# Homo sapiens PEX11G – Peroxisomal membrane protein 11C [Q96HA9]

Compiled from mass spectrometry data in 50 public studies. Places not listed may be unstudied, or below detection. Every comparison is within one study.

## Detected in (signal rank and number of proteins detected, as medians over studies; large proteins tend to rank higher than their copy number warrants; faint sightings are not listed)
* jejunal enterocytes: rank 690 of 6200 (1 study)
* jejunal mucosa: rank 900 of 6400 (1 study)
* jejunal enteroids: rank 1400 of 6700 (1 study)
* sperm: rank 1300 of 4000 (7 studies, 650 to 2300)
* hepatocytes: rank 1500 of 3500 (7 studies, 1200 to 1900)
* semen: rank 1200 of 1800 (1 study)
* primary hepatocytes: rank 2000 of 5400 (2 studies, 1700 to 2400)
* liver: rank 2300 of 4800 (14 studies, middle half 1900 to 2500)
* hepatocyte spheroids: rank 1900 of 3400 (2 studies, 1900 to 2000)
* kidney tubules: rank 2700 of 5000 (1 study)
* LNCaP cells: rank 3800 of 6600 (3 studies, 2700 to 5200)
* LNCaP AI cells: rank 4000 of 6700 (1 study)
* kidney cortex: rank 3800 of 6200 (1 study)
* kidney: rank 4100 of 6400 (1 study)
* adrenal gland: rank 4400 of 6900 (2 studies, 3900 to 4800)
* cultured adipocytes: rank 4100 of 6000 (1 study)
* colon goblet cells: rank 4500 of 6800 (1 study)
* NCI-H660 cells: rank 5700 of 9500 (1 study)

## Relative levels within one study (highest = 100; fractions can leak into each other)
* HCC2157 cells 100, HCC1937 cells 84, SUM185PE cells 81, MDA-MB-453 cells 63, down to BT-549 cells 43
* hepatocytes 100, Kupffer cells 9, liver sinusoidal endothelial cells 1

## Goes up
* rosiglitazone vs solvent control, in adipocytes differentiated in culture from stromal vascular fraction cells of human subcutaneous adipose tissue: 2.3× (n=7)
* ATPAF1, ATPAF2 and FMC1 triple knockout vs wild type, in mitoplasts from human HEK293 cells: 1.7× (n=2)
* day 6 vs day 0 of neuronal differentiation, in H9 human embryonic stem cells differentiating into induced neurons by NGN2 induction: 1.7× (n=2)
* day 10 vs day 0 of neuronal differentiation, in H9 human embryonic stem cells differentiating into induced neurons by NGN2 induction: 1.6× (n=2)
* iPSC 201B7 vs parental dermal fibroblasts, in human induced pluripotent stem cells 201B7 vs human dermal fibroblasts HDF1388 in culture: 1.6× (n=3)
* apical-out suspension culture vs Matrigel culture, both in differentiation medium for 6 days, in human jejunal enteroids derived from adult stem cells: 3.6× (n=4)
* hepatocellular carcinoma vs intrahepatic cholangiocarcinoma on normal liver, in fresh-frozen tumour tissue from patients with liver or bile duct cancers: 8.7× (n=6)
* compound T (48 h) vs DMSO, in human LNCaP cells: 1.9× (n=3)
* long-term estrogen deprivation vs parental regular medium, in human MCF7 breast cancer cells: 1.5× (n=3)

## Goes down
* hepatocellular carcinoma tumor vs adjacent non-tumor tissue, in liver tissue from patients with hepatocellular carcinoma: 3.8× (n=124)
* hepatocellular carcinoma tumor vs matched adjacent non-tumor tissue, in liver tissue of hepatocellular carcinoma patients: 3× (n=8)
* lymphocyte-rich hepatocellular carcinoma vs adjacent normal tissue, in formalin-fixed paraffin-embedded liver tissue from patients with hepatocellular carcinoma: 2× (n=13)
* 10 µM TCBPA vs DMSO (4 days), in in vitro differentiated human SGBS adipocytes: 1.9× (n=4)
* 10 µM TBBPA vs DMSO (8 days), in in vitro differentiated human SGBS adipocytes: 6.6× (n=4)
* 10 µM TCBPA vs DMSO (8 days), in in vitro differentiated human SGBS adipocytes: 5× (n=4)

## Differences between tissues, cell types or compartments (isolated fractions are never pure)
* liver sinusoidal endothelial cells vs hepatocytes, in Homo sapiens: 160× lower (n=3)